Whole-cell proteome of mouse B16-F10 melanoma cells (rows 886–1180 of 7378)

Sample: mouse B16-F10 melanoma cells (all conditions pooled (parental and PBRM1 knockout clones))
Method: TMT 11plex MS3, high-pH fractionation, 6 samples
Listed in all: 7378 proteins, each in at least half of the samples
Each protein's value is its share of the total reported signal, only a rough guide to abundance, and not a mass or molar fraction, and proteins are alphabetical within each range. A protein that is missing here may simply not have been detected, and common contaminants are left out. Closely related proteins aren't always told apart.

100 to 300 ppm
Aacs – Acetoacetyl-CoA synthetase
Aak1 – AP2-associated protein kinase 1
Acad9 – Complex I assembly factor ACAD9, mitochondrial
Acadl – Long-chain specific acyl-CoA dehydrogenase, mitochondrial
Acads – Short-chain specific acyl-CoA dehydrogenase, mitochondrial
Acat1 – Acetyl-CoA acetyltransferase, mitochondrial
Aco1 – Cytoplasmic aconitate hydratase
Afg3l2 – Mitochondrial inner membrane m-AAA protease component AFG3L2
Ago2 – Protein argonaute-2
Agps – Alkyldihydroxyacetonephosphate synthase, peroxisomal
Ak3 – GTP:AMP phosphotransferase AK3, mitochondrial
Anapc1 – Anaphase-promoting complex subunit 1
Ank2 – Ankyrin-2
Anp32a – Acidic leucine-rich nuclear phosphoprotein 32 family member A
Anp32e – Acidic leucine-rich nuclear phosphoprotein 32 family member E
Ap1b1 – AP-1 complex subunit beta-1
Ap1m1 – AP-1 complex subunit mu-1
Ap2a2 – AP-2 complex subunit alpha-2
Arfgef1 – Brefeldin A-inhibited guanine nucleotide-exchange protein 1
Arhgap5 – Rho GTPase-activating protein 5
Arih1 – E3 ubiquitin-protein ligase ARIH1
Arpc5 – Actin-related protein 2/3 complex subunit 5
Asph – Aspartyl/asparaginyl beta-hydroxylase
Atp5pd – ATP synthase peripheral stalk subunit d, mitochondrial
Atp6v0d1 – V-type proton ATPase subunit d 1
Atp6v1b2 – V-type proton ATPase subunit B, brain isoform
Bag3 – BAG family molecular chaperone regulator 3
Bclaf1 – Bcl-2-associated transcription factor 1
Blvra – Biliverdin reductase A
Brd4 – Bromodomain-containing protein 4
Cacybp – Calcyclin-binding protein
Capza2 – F-actin-capping protein subunit alpha-2
Capzb – F-actin-capping protein subunit beta
Cbx3 – Chromobox protein homolog 3
Cbx5 – Chromobox protein homolog 5
Ccar1 – Cell division cycle and apoptosis regulator protein 1
Ccdc47 – PAT complex subunit CCDC47
Ccdc88a – Girdin
Cdc5l – Cell division cycle 5-like protein
Cdk11b – Cyclin-dependent kinase 11B
Cdk2 – Cyclin-dependent kinase 2
Cdk6 – Cyclin-dependent kinase 6
Cebpz – CCAAT/enhancer-binding protein zeta
Cep131 – Centrosomal protein of 131 kDa
Cep170 – Centrosomal protein of 170 kDa
Cep55 – Centrosomal protein of 55 kDa
Chaf1b – Chromatin assembly factor 1 subunit B
Clic4 – Chloride intracellular channel protein 4
Clpb – Mitochondrial disaggregase
Cope – Coatomer subunit epsilon
Cops2 – COP9 signalosome complex subunit 2
Cpsf1 – Cleavage and polyadenylation specificity factor subunit 1
Cpt2 – Carnitine O-palmitoyltransferase 2, mitochondrial
Csk – Tyrosine-protein kinase CSK
Csnk2a2 – Casein kinase II subunit alpha'
Csrp1 – Cysteine and glycine-rich protein 1
Cul2 – Cullin-2
Cul7 – Cullin-7
Cyp20a1 – Cytochrome P450 20A1
Dbn1 – Drebrin
Dcaf1 – DDB1- and CUL4-associated factor 1
Dcaf13 – DDB1- and CUL4-associated factor 13
Dcakd – Dephospho-CoA kinase domain-containing protein
Dcps – m7GpppX diphosphatase
Ddx39a – ATP-dependent RNA helicase DDX39A
Ddx41 – Probable ATP-dependent RNA helicase DDX41
Dkc1 – H/ACA ribonucleoprotein complex subunit DKC1
Dnajb11 – DnaJ homolog subfamily B member 11
Dnajc3 – DnaJ homolog subfamily C member 3
Dnajc9 – DnaJ homolog subfamily C member 9
Dync1li2 – Cytoplasmic dynein 1 light intermediate chain 2
Eef1e1 – Eukaryotic translation elongation factor 1 epsilon-1
Eif1 – Eukaryotic translation initiation factor 1
Elavl1 – ELAV-like protein 1
Elob – Elongin-B
Eps15l1 – Epidermal growth factor receptor substrate 15-like 1
Eps8 – Epidermal growth factor receptor kinase substrate 8
Ercc6l – DNA excision repair protein ERCC-6-like
Erh – Enhancer of rudimentary homolog
Erlin2 – Erlin-2
Esd – S-formylglutathione hydrolase
Esf1 – ESF1 homolog
Exoc4 – Exocyst complex component 4
Fabp5 – Fatty acid-binding protein 5
Fam114a2 – Protein FAM114A2
Fam3c – Protein FAM3C
Fanci – Fanconi anemia group I protein homolog
Fhod1 – FH1/FH2 domain-containing protein 1
Filip1 – Filamin-A-interacting protein 1
Fn1 – Fibronectin
Fus – RNA-binding protein FUS
Gatd3 – Glutamine amidotransferase-like class 1 domain-containing protein 3, mitochondrial
Gdi1 – Rab GDP dissociation inhibitor alpha
Gigyf2 – GRB10-interacting GYF protein 2
Gnl2 – Nucleolar GTP-binding protein 2
Golga3 – Golgin subfamily A member 3
Golga5 – Golgin subfamily A member 5
Gps1 – COP9 signalosome complex subunit 1
H1-4 – Histone H1.4
Herc2 – E3 ubiquitin-protein ligase HERC2
Hgs – Hepatocyte growth factor-regulated tyrosine kinase substrate
Hmgb3 – High mobility group protein B3
Hmgcs1 – Hydroxymethylglutaryl-CoA synthase, cytoplasmic
Hprt1 – Hypoxanthine-guanine phosphoribosyltransferase
Hsd17b12 – Very-long-chain 3-oxoacyl-CoA reductase
Igf2bp3 – Insulin-like growth factor 2 mRNA-binding protein 3
Ik – Protein Red
Ilk – Scaffold protein ILK
Impa1 – Inositol monophosphatase 1
Itsn2 – Intersectin-2
Kdm1a – Lysine-specific histone demethylase 1A
Kif2a – Kinesin-like protein KIF2A
Kifc1 – Kinesin-like protein KIFC1
Klhdc4 – Kelch domain-containing protein 4
L1cam – Neural cell adhesion molecule L1
Larp4 – La-related protein 4
Lasp1 – LIM and SH3 domain protein 1
Lig3 – DNA ligase 3
Lman2 – Vesicular integral-membrane protein VIP36
Lnpep – Leucyl-cystinyl aminopeptidase
Lrba – Lipopolysaccharide-responsive and beige-like anchor protein
Lrp1 – Prolow-density lipoprotein receptor-related protein 1
Lrrc40 – Leucine-rich repeat-containing protein 40
Lrrc47 – Leucine-rich repeat-containing protein 47
Luzp1 – Leucine zipper protein 1
Map2k1 – Dual specificity mitogen-activated protein kinase kinase 1
Map4k5 – Mitogen-activated protein kinase kinase kinase kinase 5
Mapk1 – Mitogen-activated protein kinase 1
Mapk3 – Mitogen-activated protein kinase 3
Mcmbp – Mini-chromosome maintenance complex-binding protein
Mdc1 – Mediator of DNA damage checkpoint protein 1
Mia2 – Melanoma inhibitory activity protein 2
Mlec – Malectin
Mlkl – Mixed lineage kinase domain-like protein
Mphosph10 – U3 small nucleolar ribonucleoprotein protein MPP10
Mre11 – Double-strand break repair protein MRE11
Mri1 – Methylthioribose-1-phosphate isomerase
Mrpl37 – Large ribosomal subunit protein mL37
Mrps27 – Small ribosomal subunit protein mS27
Mrps31 – Small ribosomal subunit protein mS31
Mtor – Serine/threonine-protein kinase mTOR
Mtpn – Myotrophin
Myo6 – Unconventional myosin-VI
Myo9b – Unconventional myosin-IXb
Naa25 – N-alpha-acetyltransferase 25, NatB auxiliary subunit
Naa50 – N-alpha-acetyltransferase 50
Ncbp1 – Nuclear cap-binding protein subunit 1
Ndufs2 – NADH dehydrogenase [ubiquinone] iron-sulfur protein 2, mitochondrial
Nedd4l – E3 ubiquitin-protein ligase NEDD4-like
Nek9 – Serine/threonine-protein kinase Nek9
Niban1 – Protein Niban 1
Nit2 – Omega-amidase NIT2
Nme1 – Nucleoside diphosphate kinase A
Nmt1 – Glycylpeptide N-tetradecanoyltransferase 1
Noc2l – Nucleolar complex protein 2 homolog
Nol11 – Nucleolar protein 11
Nop14 – Nucleolar protein 14
Nt5c3a – Cytosolic 5'-nucleotidase 3A
Nudt21 – Cleavage and polyadenylation specificity factor subunit 5
Nup160 – Nuclear pore complex protein Nup160
Nup37 – Nucleoporin Nup37
Nup88 – Nuclear pore complex protein Nup88
Nxf1 – Nuclear RNA export factor 1
Oga – Protein O-GlcNAcase
Paf1 – RNA polymerase II-associated factor 1 homolog
Pafah1b1 – Platelet-activating factor acetylhydrolase IB subunit beta
Pbdc1 – Protein PBDC1
Pcbp1 – Poly(rC)-binding protein 1
Pdcd5 – Programmed cell death protein 5
Pdlim1 – PDZ and LIM domain protein 1
Pdlim5 – PDZ and LIM domain protein 5
Pdxdc1 – Pyridoxal-dependent decarboxylase domain-containing protein 1
Pes1 – Pescadillo homolog
Pfdn6 – Prefoldin subunit 6
Pfkl – ATP-dependent 6-phosphofructokinase, liver type
Pgls – 6-phosphogluconolactonase
Plin3 – Perilipin-3
Pmpcb – Mitochondrial-processing peptidase subunit beta
Pnn – Pinin
Pold1 – DNA polymerase delta catalytic subunit
Ppp5c – Serine/threonine-protein phosphatase 5
Prc1 – Protein regulator of cytokinesis 1
Prkcq – Protein kinase C theta type
Prkrip1 – PRKR-interacting protein 1
Prpf31 – U4/U6 small nuclear ribonucleoprotein Prp31
Prrc2b – Protein PRRC2B
Psme3 – Proteasome activator complex subunit 3
Psme4 – Proteasome activator complex subunit 4
Ptges3 – Prostaglandin E synthase 3
Ptk2 – Focal adhesion kinase 1
Ptpn11 – Tyrosine-protein phosphatase non-receptor type 11
Pus7 – Pseudouridylate synthase 7 homolog
Pwp2 – Periodic tryptophan protein 2 homolog
Qdpr – Dihydropteridine reductase
Rab10 – Ras-related protein Rab-10
Rabep1 – Rab GTPase-binding effector protein 1
Rae1 – mRNA export factor
Rai14 – Ankycorbin
Ranbp1 – Ran-specific GTPase-activating protein
Rasa3 – Ras GTPase-activating protein 3
Rbbp6 – E3 ubiquitin-protein ligase RBBP6
Rbmxl1 – RNA binding motif protein, X-linked-like-1
Rfc2 – Replication factor C subunit 2
Ripk1 – Receptor-interacting serine/threonine-protein kinase 1
Rnf20 – E3 ubiquitin-protein ligase BRE1A
Rnf40 – E3 ubiquitin-protein ligase BRE1B
Rnpep – Aminopeptidase B
Rpl14 – Large ribosomal subunit protein eL14
Rpl15 – Large ribosomal subunit protein eL15
Rpl27 – Large ribosomal subunit protein eL27
Rpl30 – Large ribosomal subunit protein eL30
Rpl31 – Large ribosomal subunit protein eL31
Rpl38 – Large ribosomal subunit protein eL38
Rps20 – Small ribosomal subunit protein uS10
Rps24 – Small ribosomal subunit protein eS24
Rps5 – Small ribosomal subunit protein uS7
Rrm2 – Ribonucleoside-diphosphate reductase subunit M2
Sacm1l – Phosphatidylinositol-3-phosphatase SAC1
Sarnp – SAP domain-containing ribonucleoprotein
Sart3 – Spliceosome associated factor 3, U4/U6 recycling protein
Scly – Selenocysteine lyase
Scpep1 – Retinoid-inducible serine carboxypeptidase
Sec22b – Vesicle-trafficking protein SEC22b
Sec23a – Protein transport protein Sec23A
Sec23b – Protein transport protein Sec23B
Sec63 – Translocation protein SEC63 homolog
Setd3 – Actin-histidine N-methyltransferase
Sgpl1 – Sphingosine-1-phosphate lyase 1
Skic8 – Superkiller complex protein 8
Skp1 – S-phase kinase-associated protein 1
Slc25a12 – Electrogenic aspartate/glutamate antiporter SLC25A12, mitochondrial
Smarcad1 – SWI/SNF-related matrix-associated actin-dependent regulator of chromatin subfamily A containing DEAD/H box 1
Smg1 – Serine/threonine-protein kinase SMG1
Snrpa1 – U2 small nuclear ribonucleoprotein A'
Snw1 – SNW domain-containing protein 1
Snx1 – Sorting nexin-1
Snx2 – Sorting nexin-2
Sord – Sorbitol dehydrogenase
Srpk1 – SRSF protein kinase 1
Srsf3 – Serine/arginine-rich splicing factor 3
Stam2 – Signal transducing adapter molecule 2
Stat1 – Signal transducer and activator of transcription 1
Taok1 – Serine/threonine-protein kinase TAO1
Tes – Testin
Thoc1 – THO complex subunit 1
Timm44 – Mitochondrial import inner membrane translocase subunit TIM44
Tjp2 – Tight junction protein 2
Tmf1 – TATA element modulatory factor
Tmx3 – Protein disulfide-isomerase TMX3
Tomm40 – Mitochondrial import receptor subunit TOM40 homolog
Tpd52l2 – Tumor protein D54
Tpm1 – Tropomyosin alpha-1 chain
Trappc11 – Trafficking protein particle complex subunit 11
Trmt1l – tRNA (guanine(27)-N(2))-dimethyltransferase
Trmt2a – tRNA (uracil-5-)-methyltransferase homolog A
Trmt5 – tRNA (guanine(37)-N(1))-methyltransferase
Trmt6 – tRNA (adenine(58)-N(1))-methyltransferase non-catalytic subunit TRM6
Trnt1 – CCA tRNA nucleotidyltransferase 1, mitochondrial
Trrap – Transformation/transcription domain-associated protein
Tsg101 – Tumor susceptibility gene 101 protein
Tsr1 – Pre-rRNA-processing protein TSR1 homolog
Tubb5 – Tubulin beta-5 chain
Twf1 – Twinfilin-1
Txndc12 – Thioredoxin domain-containing protein 12
Tyrp1 – 5,6-dihydroxyindole-2-carboxylic acid oxidase
U2af2 – Splicing factor U2AF 65 kDa subunit
Uba3 – NEDD8-activating enzyme E1 catalytic subunit
Ube2l3 – Ubiquitin-conjugating enzyme E2 L3
Ube2o – (E3-independent) E2 ubiquitin-conjugating enzyme UBE2O
Ubr1 – E3 ubiquitin-protein ligase UBR1
Ubr2 – E3 ubiquitin-protein ligase UBR2
Uchl1 – Ubiquitin carboxyl-terminal hydrolase isozyme L1
Uhrf1 – E3 ubiquitin-protein ligase UHRF1
Umps – Uridine 5'-monophosphate synthase
Uqcrb – Cytochrome b-c1 complex subunit 7
Uqcrfs1 – Cytochrome b-c1 complex subunit Rieske, mitochondrial
Urb1 – Nucleolar pre-ribosomal-associated protein 1
Usp10 – Ubiquitin carboxyl-terminal hydrolase 10
Usp15 – Ubiquitin carboxyl-terminal hydrolase 15
Usp19 – Ubiquitin carboxyl-terminal hydrolase 19
Utp15 – U3 small nucleolar RNA-associated protein 15 homolog
Vac14 – Protein VAC14 homolog
Vapa – Vesicle-associated membrane protein-associated protein A
Vbp1 – Prefoldin subunit 3
Vcpip1 – Deubiquitinating protein VCPIP1
Vps11 – Vacuolar protein sorting-associated protein 11 homolog
Vps35l – VPS35 endosomal protein-sorting factor-like
Washc4 – WASH complex subunit 4
Xrcc5 – X-ray repair cross-complementing protein 5
Xrcc6 – X-ray repair cross-complementing protein 6
Yme1l1 – ATP-dependent zinc metalloprotease YME1L1
Zc3h15 – Zinc finger CCCH domain-containing protein 15
Zw10 – Centromere/kinetochore protein zw10 homolog
Zyx – Zyxin
Zzef1 – Zinc finger ZZ-type and EF-hand domain-containing protein 1